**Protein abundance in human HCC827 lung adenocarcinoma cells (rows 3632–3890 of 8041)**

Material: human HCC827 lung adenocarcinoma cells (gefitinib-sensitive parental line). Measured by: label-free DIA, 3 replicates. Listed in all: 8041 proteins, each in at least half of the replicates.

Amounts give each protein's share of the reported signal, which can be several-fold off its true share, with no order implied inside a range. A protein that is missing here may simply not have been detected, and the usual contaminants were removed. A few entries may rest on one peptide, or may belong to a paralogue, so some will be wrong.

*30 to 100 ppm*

| gene | description |
| --- | --- |
| AAGAB | Alpha- and gamma-adaptin-binding protein p34 |
| ABI1 | Abl interactor 1 |
| ABLIM1 | Actin-binding LIM protein 1 |
| ACBD5 | Acyl-CoA-binding domain-containing protein 5 |
| AFG2B | ATPase family gene 2 protein homolog B |
| ALDH1A1 | Aldehyde dehydrogenase 1A1 |
| ALKBH5 | RNA demethylase ALKBH5 |
| AMPD2 | AMP deaminase 2 |
| AP3B1 | AP-3 complex subunit beta-1 |
| ARHGAP12 | Rho GTPase-activating protein 12 |
| ARRDC1 | Arrestin domain-containing protein 1 |
| ASPM | Abnormal spindle-like microcephaly-associated protein |
| ATF7 | Cyclic AMP-dependent transcription factor ATF-7 |
| ATP5F1E/ATP5F1EP2 | ATP synthase F(1) complex subunit epsilon, mitochondrial |
| ATPAF1 | ATP synthase mitochondrial F1 complex assembly factor 1 |
| ATR | Serine/threonine-protein kinase ATR |
| BABAM2 | BRISC and BRCA1-A complex member 2 |
| BCAM | Basal cell adhesion molecule |
| BMS1 | Ribosome biogenesis protein BMS1 homolog |
| BRAF | Serine/threonine-protein kinase B-raf |
| BRWD3 | Bromodomain and WD repeat-containing protein 3 |
| BUD31 | Protein BUD31 homolog |
| C1GALT1 | Glycoprotein-N-acetylgalactosamine 3-beta-galactosyltransferase 1 |
| CAPG | Macrophage-capping protein |
| CASP4 | Caspase-4 |
| CBX6 | Chromobox protein homolog 6 |
| CCDC9 | Coiled-coil domain-containing protein 9 |
| CCN1 | CCN family member 1 |
| CDC27 | Cell division cycle protein 27 homolog |
| CDC42BPG | Serine/threonine-protein kinase MRCK gamma |
| CDC42EP1 | Cdc42 effector protein 1 |
| CDCA3 | Cell division cycle-associated protein 3 |
| CENPO | Centromere protein O |
| CEP170 | Centrosomal protein of 170 kDa |
| CHERP | Calcium homeostasis endoplasmic reticulum protein |
| CHKA | Choline kinase alpha |
| CHTF18 | Chromosome transmission fidelity protein 18 homolog |
| CHTOP | Chromatin target of PRMT1 protein |
| CIAO2A | Cytosolic iron-sulfur assembly component 2A |
| COG1 | Conserved oligomeric Golgi complex subunit 1 |
| COG2 | Conserved oligomeric Golgi complex subunit 2 |
| COPS7B | COP9 signalosome complex subunit 7b |
| CPSF4 | Cleavage and polyadenylation specificity factor subunit 4 |
| CSTF1 | Cleavage stimulation factor subunit 1 |
| CTBP1 | C-terminal-binding protein 1 |
| CUL1 | Cullin-1 |
| CUX1 | Homeobox protein cut-like 1 |
| CYBC1 | Cytochrome b-245 chaperone 1 |
| CYP51A1 | Lanosterol 14-alpha demethylase |
| DCAF6 | DDB1- and CUL4-associated factor 6 |
| DCAF8 | DDB1- and CUL4-associated factor 8 |
| DCK | Deoxycytidine kinase |
| DENND4C | DENN domain-containing protein 4C |
| DHX16 | Pre-mRNA-splicing factor ATP-dependent RNA helicase DHX16 |
| DMAC2 | Distal membrane-arm assembly complex protein 2 |
| DNAJC25 | DnaJ homolog subfamily C member 25 |
| DOCK9 | Dedicator of cytokinesis protein 9 |
| DPM3 | Dolichol-phosphate mannosyltransferase subunit 3 |
| DVL1 | Segment polarity protein dishevelled homolog DVL-1 |
| EDEM3 | ER degradation-enhancing alpha-mannosidase-like protein 3 |
| EEF1AKMT2 | EEF1A lysine methyltransferase 2 |
| EEF1E1 | Eukaryotic translation elongation factor 1 epsilon-1 |
| EFCAB14 | EF-hand calcium-binding domain-containing protein 14 |
| EFR3A | Protein EFR3 homolog A |
| EHMT2 | Histone-lysine N-methyltransferase EHMT2 |
| EIF2AK3 | Eukaryotic translation initiation factor 2-alpha kinase 3 |
| ELP6 | Elongator complex protein 6 |
| EMC4 | ER membrane protein complex subunit 4 |
| ENGASE | Cytosolic endo-beta-N-acetylglucosaminidase |
| ENY2 | Transcription and mRNA export factor ENY2 |
| EPHB2 | Ephrin type-B receptor 2 |
| EPN1 | Epsin-1 |
| ERG28 | Ergosterol biosynthetic protein 28 homolog |
| ESRP2 | Epithelial splicing regulatory protein 2 |
| EXOSC8 | Exosome complex component RRP43 |
| FAM98B | Protein FAM98B |
| FEM1C | Protein fem-1 homolog C |
| FIG4 | Polyphosphoinositide phosphatase |
| FIP1L1 | Pre-mRNA 3'-end-processing factor FIP1 |
| FIS1 | Mitochondrial fission 1 protein |
| FLOT2 | Flotillin-2 |
| FMNL2 | Formin-like protein 2 |
| FNTA | Protein farnesyltransferase/geranylgeranyltransferase type-1 subunit alpha |
| FTSJ1 | tRNA (cytidine(32)/guanosine(34)-2'-O)-methyltransferase |
| GFPT2 | Glutamine--fructose-6-phosphate aminotransferase [isomerizing] 2 |
| GNPDA2 | Glucosamine-6-phosphate deaminase 2 |
| GOLGA5 | Golgin subfamily A member 5 |
| GOLM1 | Golgi membrane protein 1 |
| GPATCH1 | G patch domain-containing protein 1 |
| GPN3 | GPN-loop GTPase 3 |
| GRB10 | Growth factor receptor-bound protein 10 |
| GSK3B | Glycogen synthase kinase-3 beta |
| GSTZ1 | Maleylacetoacetate isomerase |
| GTF2B | Transcription initiation factor IIB |
| HARS2 | Histidine--tRNA ligase, mitochondrial |
| HAUS8 | HAUS augmin-like complex subunit 8 |
| HDAC4 | Histone deacetylase 4 |
| HEATR3 | HEAT repeat-containing protein 3 |
| HMCES | Abasic site processing protein HMCES |
| HPCAL1 | Hippocalcin-like protein 1 |
| HSD17B8 | (3R)-3-hydroxyacyl-CoA dehydrogenase |
| IFT74 | Intraflagellar transport protein 74 homolog |
| IKBKG | NF-kappa-B essential modulator |
| ILK | Scaffold protein ILK |
| INPP1 | Inositol polyphosphate 1-phosphatase |
| IRGQ | Immunity-related GTPase family Q protein |
| ISG20L2 | Interferon-stimulated 20 kDa exonuclease-like 2 |
| JUND | Transcription factor JunD |
| KCTD14 | BTB/POZ domain-containing protein KCTD14 |
| KDM3A | Lysine-specific demethylase 3A |
| KHDRBS3 | KH domain-containing, RNA-binding, signal transduction-associated protein 3 |
| KIAA1671 | Uncharacterized protein KIAA1671 |
| KLHL22 | Kelch-like protein 22 |
| LGMN | Legumain |
| LRRC1 | Leucine-rich repeat-containing protein 1 |
| LRRC8A | Volume-regulated anion channel subunit LRRC8A |
| LSM8 | U6 snRNA-associated Sm-like protein LSm8 |
| MAP3K1 | Mitogen-activated protein kinase kinase kinase 1 |
| MAP4K5 | Mitogen-activated protein kinase kinase kinase kinase 5 |
| MARK2 | Serine/threonine-protein kinase MARK2 |
| MELK | Maternal embryonic leucine zipper kinase |
| MEPCE | 7SK snRNA methylphosphate capping enzyme |
| MESD | LRP chaperone MESD |
| METTL3 | N(6)-adenosine-methyltransferase catalytic subunit METTL3 |
| MIA2 | Melanoma inhibitory activity protein 2 |
| MINK1 | Misshapen-like kinase 1 |
| MINPP1 | Multiple inositol polyphosphate phosphatase 1 |
| MMGT1 | ER membrane protein complex subunit 5 |
| MRPL27 | Large ribosomal subunit protein bL27m |
| MRPL48 | Large ribosomal subunit protein mL48 |
| MRPL57 | Large ribosomal subunit protein mL63 |
| MRPS11 | Small ribosomal subunit protein uS11m |
| MT-ND5 | NADH-ubiquinone oxidoreductase chain 5 |
| MTPAP | Poly(A) RNA polymerase, mitochondrial |
| MVK | Mevalonate kinase |
| NBEAL1 | Neurobeachin-like protein 1 |
| NDOR1 | NADPH-dependent diflavin oxidoreductase 1 |
| NDUFS6 | NADH dehydrogenase [ubiquinone] iron-sulfur protein 6, mitochondrial |
| NFKB2 | Nuclear factor NF-kappa-B p100 subunit |
| NFRKB | Nuclear factor related to kappa-B-binding protein |
| NFYC | Nuclear transcription factor Y subunit gamma |
| NHSL1 | NHS-like protein 1 |
| NME3 | Nucleoside diphosphate kinase 3 |
| NOP16 | Nucleolar protein 16 |
| NRAS | GTPase NRas |
| NT5DC2 | 5'-nucleotidase domain-containing protein 2 |
| NTHL1 | Endonuclease III-like protein 1 |
| NUDCD3 | NudC domain-containing protein 3 |
| NUP37 | Nucleoporin Nup37 |
| NUP85 | Nuclear pore complex protein Nup85 |
| NXN | Nucleoredoxin |
| OBSL1 | Obscurin-like protein 1 |
| ODR4 | Protein odr-4 homolog |
| PATL1 | Protein PAT1 homolog 1 |
| PCTP | Phosphatidylcholine transfer protein |
| PCYOX1L | Prenylcysteine oxidase 1-like |
| PGPEP1 | Pyroglutamyl-peptidase 1 |
| PHIP | PH-interacting protein |
| PIGW | Glucosaminyl-phosphatidylinositol-acyltransferase PIGW |
| PIK3R2 | Phosphatidylinositol 3-kinase regulatory subunit beta |
| PITRM1 | Presequence protease, mitochondrial |
| PLBD2 | Putative phospholipase B-like 2 |
| PLEKHA5 | Pleckstrin homology domain-containing family A member 5 |
| PLPBP | Pyridoxal phosphate homeostasis protein |
| PNPLA4 | Patatin-like phospholipase domain-containing protein 4 |
| POLR1C | DNA-directed RNA polymerases I and III subunit RPAC1 |
| POLR1F | DNA-directed RNA polymerase I subunit RPA43 |
| POLR2C | DNA-directed RNA polymerase II subunit RPB3 |
| POM121 | Nuclear envelope pore membrane protein POM 121 |
| POMT1 | Protein O-mannosyl-transferase 1 |
| PPAN | Suppressor of SWI4 1 homolog |
| PPIE | Peptidyl-prolyl cis-trans isomerase E |
| PPM1B | Protein phosphatase 1B |
| PPP1R13B | Apoptosis-stimulating of p53 protein 1 |
| PRKACB | cAMP-dependent protein kinase catalytic subunit beta |
| PRPF38A | Pre-mRNA-splicing factor 38A |
| PRPF39 | Pre-mRNA-processing factor 39 |
| QDPR | Dihydropteridine reductase |
| QNG1 | Queuosine 5'-phosphate N-glycosylase/hydrolase |
| RAB35 | Ras-related protein Rab-35 |
| RABGGTB | Geranylgeranyl transferase type-2 subunit beta |
| RAP2B | Ras-related protein Rap-2b |
| RBMS2 | RNA-binding motif, single-stranded-interacting protein 2 |
| RDH13 | Retinol dehydrogenase 13 |
| RELCH | RAB11-binding protein RELCH |
| RHBDD2 | Rhomboid domain-containing protein 2 |
| RIDA | 2-iminobutanoate/2-iminopropanoate deaminase |
| RSF1 | Remodeling and spacing factor 1 |
| RSRC2 | Arginine/serine-rich coiled-coil protein 2 |
| S100A2 | Protein S100-A2 |
| SAMD9L | Sterile alpha motif domain-containing protein 9-like |
| SBF1 | Myotubularin-related protein 5 |
| SCO2 | Protein SCO2 homolog, mitochondrial |
| SEC61G | Protein transport protein Sec61 subunit gamma |
| SELENOS | Selenoprotein S |
| SFXN3 | Sideroflexin-3 |
| SHCBP1 | SHC SH2 domain-binding protein 1 |
| SHTN1 | Shootin-1 |
| SIRT2 | NAD-dependent protein deacetylase sirtuin-2 |
| SLC1A5 | Neutral amino acid transporter B(0) |
| SLC20A2 | Sodium-dependent phosphate transporter 2 |
| SLC4A2 | Anion exchange protein 2 |
| SLC7A6OS | Probable RNA polymerase II nuclear localization protein SLC7A6OS |
| SMAP1 | Stromal membrane-associated protein 1 |
| SMARCA1 | SWI/SNF-related matrix-associated actin-dependent regulator of chromatin subfamily A member 1 |
| SMPDL3B | Acid sphingomyelinase-like phosphodiesterase 3b |
| SNAP23 | Synaptosomal-associated protein 23 |
| SNAP47 | Synaptosomal-associated protein 47 |
| SNIP1 | Smad nuclear-interacting protein 1 |
| SNX17 | Sorting nexin-17 |
| SNX18 | Sorting nexin-18 |
| SNX3 | Sorting nexin-3 |
| SPDL1 | Protein Spindly |
| SRGAP1 | SLIT-ROBO Rho GTPase-activating protein 1 |
| STAMBPL1 | AMSH-like protease |
| STAT6 | Signal transducer and activator of transcription 6 |
| STK11IP | Serine/threonine-protein kinase 11-interacting protein |
| STX7 | Syntaxin-7 |
| SUZ12 | Polycomb protein SUZ12 |
| TBC1D22B | TBC1 domain family member 22B |
| TBC1D8 | TBC1 domain family member 8 |
| TBC1D8B | TBC1 domain family member 8B |
| TBCC | Tubulin-specific chaperone C |
| TBL2 | Transducin beta-like protein 2 |
| TENT4B | Terminal nucleotidyltransferase 4B |
| TEX2 | Testis-expressed protein 2 |
| TGFB2 | Transforming growth factor beta-2 proprotein |
| THOP1 | Thimet oligopeptidase |
| TMEM167A | Protein kish-A |
| TMEM245 | Transmembrane protein 245 |
| TMTC3 | Protein O-mannosyl-transferase TMTC3 |
| TP53RK | EKC/KEOPS complex subunit TP53RK |
| TRAF2 | TNF receptor-associated factor 2 |
| TRIT1 | tRNA dimethylallyltransferase |
| TRMT1 | tRNA (guanine(26)-N(2))-dimethyltransferase |
| TRMT13 | tRNA:m(4)X modification enzyme TRM13 homolog |
| TSNAX | Translin-associated protein X |
| TUT1 | Speckle targeted PIP5K1A-regulated poly(A) polymerase |
| TWNK | Twinkle mtDNA helicase |
| TYMS | Thymidylate synthase |
| UBAC1 | Ubiquitin-associated domain-containing protein 1 |
| UBQLN4 | Ubiquilin-4 |
| UBXN4 | UBX domain-containing protein 4 |
| UBXN7 | UBX domain-containing protein 7 |
| USP13 | Ubiquitin carboxyl-terminal hydrolase 13 |
| USP19 | Ubiquitin carboxyl-terminal hydrolase 19 |
| USP47 | Ubiquitin carboxyl-terminal hydrolase 47 |
| VPS25 | Vacuolar protein-sorting-associated protein 25 |
| VPS4B | Vacuolar protein sorting-associated protein 4B |
| VRK2 | Serine/threonine-protein kinase VRK2 |
| WAPL | Wings apart-like protein homolog |
| XYLB | Xylulose kinase |
| ZC3H14 | Zinc finger CCCH domain-containing protein 14 |
| ZFAND1 | AN1-type zinc finger protein 1 |
| ZNF217 | Zinc finger protein 217 |
| ZNF395 | Zinc finger protein 395 |
| ZNF622 | Cytoplasmic 60S subunit biogenesis factor ZNF622 |
| ZNG1B | Zinc-regulated GTPase metalloprotein activator 1B |
| ZPR1 | Zinc finger protein ZPR1 |